**ILK1, Integrin-linked protein kinase 1, Arabidopsis thaliana [F4IS56]**

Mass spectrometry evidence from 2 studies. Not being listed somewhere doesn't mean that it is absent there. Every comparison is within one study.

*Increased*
* pNHP1 line vs wild type, in leaves of 28-day-old Arabidopsis thaliana plants: 2.5-fold (n=3)
* pNHP2 line vs wild type, in leaves of 28-day-old Arabidopsis thaliana plants: 2.3-fold (n=3)

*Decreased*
* nitrogen starvation vs control with nitrogen, in Arabidopsis thaliana Col-0 plants: 2.2-fold (n=4)